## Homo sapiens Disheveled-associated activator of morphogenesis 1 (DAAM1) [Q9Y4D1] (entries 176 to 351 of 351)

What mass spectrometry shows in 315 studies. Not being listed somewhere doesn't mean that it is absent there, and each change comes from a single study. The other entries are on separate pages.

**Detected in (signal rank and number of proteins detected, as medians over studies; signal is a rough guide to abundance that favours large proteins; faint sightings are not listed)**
  glioblastoma cells — rank 5000 of 8700 (2 studies, 2800 to 7100)
  CD4+ T cells — rank 4700 of 7700 (1 study)
  trophectoderm-like cells — rank 5000 of 8600 (1 study)
  A375 cells — rank 5000 of 8600 (2 studies, 4900 to 5100)
  EBC-1 cells — rank 4500 of 7100 (1 study)
  iPSC-derived cardiac cells — rank 4500 of 6800 (1 study)
  medulloblastoma — rank 4800 of 7700 (2 studies, 4000 to 5600)
  HT-1080 cells — rank 5100 of 8500 (2 studies, 4600 to 5600)
  fibroblasts (Homo sapiens with human cytomegalovirus) — rank 4500 of 6600 (1 study)
  HUVEC — rank 5100 of 8500 (3 studies, 4200 to 5500)
  fibroblasts — rank 4700 of 7000 (2 studies, 4300 to 5100)
  kidney tubulointerstitium — rank 4600 of 6800 (1 study)
  GP2d cells — rank 4600 of 6700 (1 study)
  HEK293 Flp-In cells — rank 5200 of 8400 (1 study)
  prostate cancer organoids — rank 4700 of 7100 (1 study)
  LPS141 cells — rank 4600 of 6600 (1 study)
  Calu-3 cells (Homo sapiens with Severe acute respiratory syndrome coronavirus 2) — rank 4900 of 7400 (2 studies, 4700 to 5000)
  pancreatic neuroendocrine neoplasm — rank 4800 of 7000 (1 study)
  MFM223 and MDA-MB-231 cells — rank 4800 of 6900 (1 study)
  aortic endothelial cells — rank 5300 of 8600 (1 study)
  SH-SY5Y cells — rank 5600 of 9400 (3 studies, 4000 to 6500)
  WM239A cells — rank 4900 of 7100 (1 study)
  Merkel cell carcinoma xenograft tumor (Homo sapiens with Mus musculus) — rank 6000 of 11000 (1 study)
  fibroblasts (Homo sapiens with Murine respirovirus) — rank 5000 of 7300 (1 study)
  liver endothelial cells — rank 5400 of 8400 (1 study)
  MCF10A cells — rank 5400 of 8400 (2 studies, 5000 to 5900)
  293T cells — rank 5200 of 7600 (1 study)
  293T cells (Homo sapiens with Severe acute respiratory syndrome coronavirus 2) — rank 5200 of 7600 (1 study)
  Mast97 cells — rank 5600 of 8700 (1 study)
  1321N1 cells — rank 6300 of 11000 (1 study)
  lung endothelial cells — rank 5600 of 8500 (1 study)
  NCI-H1975 cells — rank 5500 of 7900 (1 study)
  OVCAR-3 cells — rank 5800 of 8700 (2 studies, 5100 to 6400)
  colorectal tumor — rank 6300 of 10000 (1 study)
  medulloblastoma tumor — rank 5700 of 8300 (1 study)
  LNCaP cells — rank 6100 of 8800 (1 study)
  SNU-C5 cells (Homo sapiens with Escherichia coli) — rank 6200 of 9100 (1 study)
  lymphoma cell lines — rank 6300 of 9100 (1 study)

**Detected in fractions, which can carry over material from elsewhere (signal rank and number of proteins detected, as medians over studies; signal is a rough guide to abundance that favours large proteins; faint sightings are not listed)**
  red blood cells, membranes — rank 190 of 1100 (1 study)
  HEK293T cells, extracellular vesicles — rank 340 of 3400 (2 studies, 220 to 460)
  platelets, extracellular vesicles — rank 220 of 810 (1 study)
  iPSC-derived astrocytes, extracellular vesicles (Homo sapiens with JC polyomavirus) — rank 550 of 3600 (1 study)
  blood plasma, extracellular vesicles — rank 490 of 2700 (2 studies, 480 to 500)
  cerebral cortex, synaptoneurosomes — rank 740 of 5400 (1 study)
  iPSC-derived astrocytes, extracellular vesicles — rank 610 of 3600 (1 study)
  Huh7 cells, nucleus — rank 750 of 4200 (1 study)
  Jurkat cells, extracellular vesicles — rank 810 of 4600 (1 study)
  SK-N-AS cells, plasma membrane — rank 840 of 4400 (1 study)
  PNT2 cells, membranes — rank 740 of 3000 (1 study)
  retinal pigment epithelium, mitochondria-enriched fraction — rank 980 of 4100 (1 study)
  K562 cells, lysosomal insoluble fraction — rank 920 of 3600 (1 study)
  PC-3 cells, membranes — rank 1300 of 4600 (1 study)
  spinal cord, synaptoneurosomes — rank 1600 of 5500 (1 study)
  angular gyrus, sarkosyl-insoluble fraction — rank 1900 of 7500 (1 study)

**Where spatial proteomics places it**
  plasma membrane (UniProt gives cytoplasm and cytoskeleton) — U2OS cells, HCC827 cells, NCI-H322 cells, U251 cells, HEK293 cells, iNeurons

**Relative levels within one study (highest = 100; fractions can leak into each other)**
  upper aerodigestive tract cancer cell lines 100, biliary tract cancer cell lines 79, breast cancer cell lines 67, pleura cancer cell lines 60, down to bone cancer cell lines 25
  LCC2 cells 100, SK-BR-3 cells 81, MCF7 cells 78, HCC70 cells 72, down to HCC1569 cells 36
  HCC1143 cells 100, T47D cells 68, MCF7 cells 58, MDA-MB-157 cells 47, down to CAL-51 cells 30
  SUM185PE cells 100, MDA-MB-453 cells 68, HCC1599 cells 59, MDA-MB-468 cells 55, down to BT-549 cells 43
  embryoid bodies 100, induced pluripotent stem cells 63, foreskin fibroblasts 44
  induced pluripotent stem cells 100, HT-29 cells 62, RKO cells 50
  embryoid bodies 100, embryonic stem cells 85, foreskin fibroblasts 45
  embryonic stem cells 100, embryoid bodies 99, foreskin fibroblasts 53
  KOPN-8 cells cell surface 100, SEM cells cell surface 20, TOM-1 cells cell surface 17, BEL-1 cells cell surface 15, down to BV-173 cells cell surface 11
  MHH-CALL-2 cells 100, KOPN-8 cells 93, LC4-1 cells 91, Kasumi-9 cells 89, down to ALL-PO cells 25
  COR-L24 cells 100, TT cells 5, KYSE-270 cells 5, SU.86.86 cells 5
  PNT2 cells membranes 100, SK-BR-3 cells membranes 47, Caco-2 cells membranes 23
  vertebra 100, skull 81, pelvis 47
  fractions of MDA-MB-231 cells: small extracellular vesicles 100, large extracellular vesicles 59, blebbisomes 40, motile vesicles 37

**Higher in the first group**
  human acute myeloid leukaemia cells; TGS1 knockdown vs control shRNA: quantified only in TGS1 knockdown (n=3)
  human cerebral organoids derived from stem cells; day 70 vs day 0 of differentiation: 1.3-fold (n=4)
  primary human coronary artery endothelial cells cultured for 7 days; 1% O2 vs 20% O2 for 7 days: 1.6-fold (n=5)
  10-week cortical organoids differentiated from human induced pluripotent stem cells vs human induced pluripotent stem cells (UCLiOO017-A-1 line); cortical organoids (IDMA medium) vs undifferentiated iPSCs: 10-fold (n=3)
  10-week cortical organoids differentiated from human induced pluripotent stem cells vs human induced pluripotent stem cells (UCLiOO017-A-1 line); cortical organoids (BrainPhys medium) vs undifferentiated iPSCs: 5.8-fold (n=3)
  cultured human cells; covalent PIN1 inhibitor CL71 vs DMSO: 1.3-fold (n=2)
  cultured human cells; covalent PIN1 inhibitor CL74 vs DMSO: 1.4-fold (n=2)
  cultured human cells (FamB set); Torin plus ATR inhibitor vs Torin alone: 1.4-fold (n=4)
  cultured human cells; FBL knockdown vs scrambled control, 96 h: 1.5-fold (n=3)
  embryoid bodies differentiated from human hi12 iPSCs vs human hi12 induced pluripotent stem cells; embryoid bodies vs iPSCs: 1.5-fold (n=3)
  human H9 embryonic stem cells grown on Matrigel after passage on mouse feeder fibroblasts; DAP5 shRNA knockdown vs non-targeting shRNA: 1.6-fold (n=4)
  patient-derived GNS166 glioma stem cells cultured as adherent neural stem cell cultures; 5 µM FRB44 vs untreated: 1.5-fold (n=4)
  patient-derived GNS166 glioma stem cells cultured as adherent neural stem cell cultures; 5 µM FRB56 vs untreated: 1.9-fold (n=4)
  human HEK293T cells; chronic heat stress 39 °C for 1 day vs 37 °C, wild type: 1.9-fold (n=3)
  human HEK293T cells; chronic heat stress 39 °C for 4 days vs 37 °C, wild type: 2.1-fold (n=3)
  human HEK293T cells; chronic heat stress 39 °C for 1 day vs 37 °C, Hsp90α knockout: 1.7-fold (n=3)
  human HEK293T cells; chronic heat stress 39 °C for 1 day vs 37 °C, Hsp90β knockout: 1.9-fold (n=3)
  lysosomes purified from human HEK293T cells; LYSET knockout vs wild type: 2.9-fold (n=3)
  human hiPSC-derived Ngn2-induced neurons vs human hiPSCs; Ngn2-induced neurons (18 days) vs hiPSCs: 8.6-fold (n=2)
  human iPSC-derived cells carrying doxycycline-inducible NGN2, cultured feeder-free; day 7 of neuronal induction vs undifferentiated iPSCs: 2.6-fold (n=3)
  human iPSC-derived cells carrying doxycycline-inducible NGN2, cultured feeder-free; day 14 of neuronal induction vs undifferentiated iPSCs: 3.7-fold (n=3)
  human induced pluripotent stem cells 201B7 vs human dermal fibroblasts HDF1388 in culture; iPSC 201B7 vs parental dermal fibroblasts: 1.9-fold (n=3)
  human iPSC-derived cardiomyocytes; day 60 vs day 5 of maturation, cTnC D65A mutant: 3.2-fold (n=3)
  human KOLF2.1J iPSCs differentiated into neurons in culture; day 3 of neuronal differentiation vs undifferentiated iPSCs: 1.6-fold (n=5)
  human KOLF2.1J iPSCs differentiated into neurons in culture; day 7 of neuronal differentiation vs undifferentiated iPSCs: 3.6-fold (n=5)
  human KOLF2.1J iPSCs differentiated into neurons in culture; day 10 of neuronal differentiation vs undifferentiated iPSCs: 3.9-fold (n=5)
  human KOLF2.1J iPSCs differentiated into neurons in culture; day 14 of neuronal differentiation vs undifferentiated iPSCs: 4.6-fold (n=5); this study has 2 more such comparisons
  human NGN3-inducible iPSC-derived neurons (NGN3m line) differentiated in culture; day 5 vs day 0 of doxycycline-induced NGN3 differentiation: 2.1-fold (n=3)
  human NGN3-inducible iPSC-derived neurons (NGN3m line) differentiated in culture; day 5 vs day 3 of doxycycline-induced NGN3 differentiation: 2.1-fold (n=3)
  human Ff-I01 iPSCs differentiated into hepatocyte-like cells in 2D culture; day 4 of differentiation vs day 0 iPSCs: 1.9-fold (n=2)
  human Ff-I01 iPSCs differentiated into hepatocyte-like cells in 2D culture; day 7 of differentiation vs day 0 iPSCs: 4.2-fold (n=3)
  human Ff-I01 iPSCs differentiated into hepatocyte-like cells in 2D culture; day 9 of differentiation vs day 0 iPSCs: 1.9-fold (n=3)
  human Ff-I01 iPSCs differentiated into hepatocyte-like cells in 2D culture; day 11 of differentiation vs day 0 iPSCs: 1.4-fold (n=3); this study has 3 more such comparisons
  human K029A melanoma cells; pitavastatin (24 h) vs DMSO, in BRAF-inhibitor resistant cells: 1.8-fold (n=3)
  lysosomes isolated by Lyso-IP from human K562 CRISPRi cells (total lysosomal extract); ATP6V1E1 knockdown vs non-targeting control: 1.5-fold (n=3)
  immortalized human KM155C25 skeletal muscle satellite cells; differentiation day 1 (24 h) vs proliferating myoblasts (day -1): 1.6-fold (n=3)
  immortalized human KM155C25 skeletal muscle satellite cells; differentiation day 2 (48 h) vs proliferating myoblasts (day -1): 1.8-fold (n=3)
  immortalized human KM155C25 skeletal muscle satellite cells; differentiation day 3 (72 h) vs proliferating myoblasts (day -1): 2.3-fold (n=3)
  immortalized human KM155C25 skeletal muscle satellite cells; differentiation day 4 (96 h) vs proliferating myoblasts (day -1): 2.2-fold (n=3)
  human LUHMES cells differentiated towards neurons in culture; day 15 of differentiation vs day 0, wild type: quantified only in WT day 15 (n=3)
  human MCF10A cells; TGF-β1 (10 days) vs untreated: 1.3-fold (n=2)
  human MDA-MB-231 triple-negative breast cancer cells; cisplatin-resistant vs cisplatin-sensitive: 1.9-fold (n=3)
  human MDA-MB-231 breast cancer cells; palbociclib (7 days) vs DMSO, in serum-containing medium: 1.5-fold (n=2)
  human ReNcell neural stem cells differentiated into neurons; day 3 vs day 0 of neuronal induction, 2D culture: 2.1-fold (n=2)
  human ReNcell neural stem cells differentiated into neurons; day 8 vs day 0 of neuronal induction, 2D culture: 1.8-fold (n=2)
  human ReNcell neural stem cells differentiated into neurons; day 18 vs day 0 of neuronal induction, 2D culture: 1.6-fold (n=2)
  human ReNcell neural stem cells differentiated into neurons; day 3 vs day 0 of neuronal induction, 3D culture: 1.9-fold (n=2); this study has 2 more such comparisons
  human SH-SY5Y neuroblastoma cells; FT671 vs DMSO, undifferentiated: quantified only in Undiff FT671 (n=3)
  human SH-SY5Y neuroblastoma cells; differentiation for 10 days vs undifferentiated, wild type: 2-fold (n=3)
  human SKOV3-IP1 ovarian cancer cells; 500 nM decitabine vs untreated: quantified only in decitabine (n=3)
  human pluripotent stem cells differentiating into cerebral organoids; 4 days vs 0 min of differentiation: 2-fold (n=4)
  intact dorsal forebrain-enriched telencephalic organoids grown from human H9 embryonic stem cells; day 90 vs day 60: 1.3-fold (n=3)
  small extracellular vesicles from human triple-negative breast cancer cells; chloroquine vs untreated: 1.5-fold (n=3)
  human WI-38 fibroblast cells; aging vs control: 2.1-fold

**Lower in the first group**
  human 22Rv1 prostate cancer cells vs human RWPE-1 benign prostate epithelial cells; 22Rv1 prostate cancer cells vs benign RWPE-1 cells, both in MEM: 1.5-fold (n=3)
  human A549 cells; influenza A virus infection (18 h) vs mock: 1.7-fold (n=3)
  primary human brain astrocytes cultured from healthy cortical tissue; HIV-1 and SARS-CoV-2 co-infection vs mock: 1.3-fold (n=3)
  primary B cells isolated from human peripheral blood and cultured; EBV infection (2 days) vs uninfected: 1.6-fold (n=3)
  primary B cells isolated from human peripheral blood and cultured; EBV infection (4 days) vs uninfected: 1.3-fold (n=3)
  primary B cells isolated from human peripheral blood and cultured; EBV infection (7 days) vs uninfected: 1.3-fold (n=3)
  human BxPC-3 pancreatic ductal adenocarcinoma cells; RS-35d (20 µM, 24 h) vs DMSO vehicle: 4.2-fold (n=3)
  adipocytes differentiated in culture from stromal vascular fraction cells of human subcutaneous adipose tissue; rosiglitazone vs solvent control: 1.5-fold (n=7)
  human HEK293 cells; BI03058451 (1 µM, 24 h) vs DMSO: 1.4-fold (n=3)
  human HEK293T cells; abasic-modified miR-34a vs negative control siRNA: 1.3-fold (n=5)
  human IMR90 lung fibroblasts; replicative senescent vs proliferative cells: 1.5-fold (n=4)
  induced hepatocytes differentiated from human iPSCs in culture vs human induced pluripotent stem cells; induced hepatocytes vs iPSCs, both control: 1.6-fold (n=5)
  small extracellular vesicles from the supernatant of human iPSC-derived astrocytes; TNFα and IL-1β stimulation (14 days) vs unstimulated: 1.8-fold (n=5)
  human induced pluripotent stem cells differentiated into keratinocytes in culture; passage 0 vs day 17 of differentiation: 1.5-fold (n=5)
  human K029A melanoma cells; chronic BRAF-inhibitor resistant vs parental, both DMSO-treated: 1.7-fold (n=3)
  human LNCaP prostate cancer cells vs human RWPE-1 benign prostate epithelial cells; LNCaP prostate cancer cells vs benign RWPE-1 cells, both in MEM: 2.8-fold (n=3)
  human NCI-H1944 lung adenocarcinoma cells; IFN-γ (24 h) vs no IFN-γ, both with negative control siRNA: 1.4-fold (n=3)
  human NCI-H1944 lung adenocarcinoma cells; IFN-γ (48 h) vs no IFN-γ, both with negative control siRNA: 1.4-fold (n=3)
  human NCI-H1944 lung adenocarcinoma cells; IFN-γ (24 h) vs no IFN-γ, both with PTP4A1 siRNA: 1.5-fold (n=3)
  human NCI-H1944 lung adenocarcinoma cells; IFN-γ (48 h) vs no IFN-γ, both with PTP4A1 siRNA: 1.7-fold (n=3)
  human PC3 prostate cancer cells vs human RWPE-1 benign prostate epithelial cells; PC3 prostate cancer cells vs benign RWPE-1 cells, both in MEM: 2.1-fold (n=3)
  bioprinted 3D vascularized placenta barrier tissue models made from primary human trophoblasts and stroma cells; late-stage vs early-stage model: 2.1-fold (n=3)
  human induced pluripotent stem cell-derived retinal pigment epithelium monolayers; 48 h after enzymatic dissociation vs undissociated monolayer: 1.5-fold (n=3)
  chromatin fraction of human U2OS cells; H2O2 (60 min) vs untreated: 1.8-fold (n=4)

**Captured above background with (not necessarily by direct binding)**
  PhastID proximity-labeling streptavidin pull-downs from human A549 cells; KRAS G12C PhastID pull-down vs no-bait control: quantified only in KRAS G12C bait (n=3)
  streptavidin pull-downs from human Flp-In T-REx HEK293 cells expressing BirA* fusion proteins, treated with tetracycline and biotin; EPHB6-BirA*-FLAG pull-down vs YFP-BirA*-FLAG control: quantified only in EPHB6 bait (n=3)
  streptavidin pull-downs from human HEK293T cells; miniTurbo-CSNK1G1 (30 min biotin) vs miniTurbo-V5 alone (60 min biotin): quantified only in CK1γ1 bait (n=3)
  streptavidin pull-downs from human HEK293 T-REx cells expressing BirA*-FLAG fusions, induced with tetracycline and treated with biotin; EPHA2-BirA*-FLAG BioID vs YFP-BirA*-FLAG control: quantified only in EPHA2 BioID (n=3)
  anti-FLAG pull-downs from human MDA-MB-231 cells; Flag-UBL3 pull-down vs Flag empty vector: quantified only in Flag-UBL3 (n=3)

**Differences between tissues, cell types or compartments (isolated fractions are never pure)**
  Homo sapiens CD4+ T cells; membrane/organelle fraction vs cytosol, resting cells: 3.6-fold higher (n=3)
  Homo sapiens; fibroblasts vs iPSCs: 1.4-fold lower (n=3)
  Homo sapiens; foreskin fibroblasts vs H9 embryonic stem cells: 1.8-fold lower (n=3)
  Homo sapiens; foreskin fibroblasts vs HS980 embryonic stem cells: 1.8-fold lower (n=3)
  Homo sapiens; HT-29 cells vs iPSCs: 1.6-fold lower (n=3)
  extracellular vesicles from conditioned medium of human Jurkat cells; 30,000 g pellet vs 10,000 g pellet: 1.6-fold higher (n=3)
  extracellular vesicles from conditioned medium of human Jurkat cells; 100,000 g pellet vs 10,000 g pellet: 1.9-fold higher (n=3)
  extracellular vesicles from human MDA-MB-231 breast cancer cells; MoVes vs small EVs: 2.5-fold lower (n=3)
  Homo sapiens; RKO cells vs iPSCs: 2-fold lower (n=3)
  Homo sapiens; skull vs pelvis: 1.7-fold higher (n=15)

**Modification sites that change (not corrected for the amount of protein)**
  S1027 phosphorylation (Q9Y4D1): washed blood platelets from healthy adult volunteers; CRP-XL (10 µg/ml, 5 min) vs resting: 2.1-fold higher (n=5)
  S1030 phosphorylation (Q9Y4D1): washed blood platelets from healthy adult volunteers; CRP-XL (10 µg/ml, 5 min) vs resting: 1.5-fold higher (n=5)
  S602 phosphorylation (Q9Y4D1): human BL-2 Burkitt lymphoma cells; 30 min anti-IgM stimulation vs unstimulated, both with DMSO solvent: 1.6-fold higher (n=2)
  S602 phosphorylation (Q9Y4D1): human HaCaT cells; 10% serum (10 min) vs untreated: 3.3-fold higher (n=4)
  S677 phosphorylation (Q9Y4D1): human BL-2 Burkitt lymphoma cells; 30 min anti-IgM stimulation vs unstimulated, both with DMSO solvent: 3-fold higher (n=2)
  S677 phosphorylation (Q9Y4D1): washed blood platelets from healthy adult volunteers; CRP-XL (10 µg/ml, 5 min) vs resting: 7.5-fold higher (n=5)
  S678 phosphorylation (Q9Y4D1): human BL-2 Burkitt lymphoma cells; 30 min anti-IgM stimulation vs unstimulated, both with DMSO solvent: 5-fold higher (n=2)
  S88 phosphorylation (Q9Y4D1): human BL-2 Burkitt lymphoma cells; 30 min anti-IgM stimulation vs unstimulated, both with DMSO solvent: 1.7-fold higher (n=2)
  T675 phosphorylation (Q9Y4D1): washed blood platelets from healthy adult volunteers; CRP-XL (10 µg/ml, 5 min) vs resting: 1.4-fold higher (n=5)
  T675 phosphorylation (Q9Y4D1): human D425 medulloblastoma cells; Prostetin (250 nM, 1 h) vs DMSO, both stimulated with bFGF: 1.6-fold lower (n=3)
  T675 phosphorylation (Q9Y4D1): human HaCaT cells; 10% serum (10 min) vs untreated: 8.1-fold higher (n=4)
  T675 phosphorylation (Q9Y4D1): human RPE-1 retinal pigment epithelial cells; DYRK1A(WT)-SFB overexpression vs parental: 1.7-fold higher (n=4)
  T675 phosphorylation (Q9Y4D1): human RPE-1 retinal pigment epithelial cells; kinase-dead DYRK1A(K188R)-SFB vs wild-type DYRK1A-SFB overexpression: 1.5-fold lower (n=4)
  Y912 phosphotyrosine (Q9Y4D1): washed blood platelets from healthy adult volunteers; CRP-XL (10 µg/ml, 5 min) vs resting: 2.4-fold lower (n=5)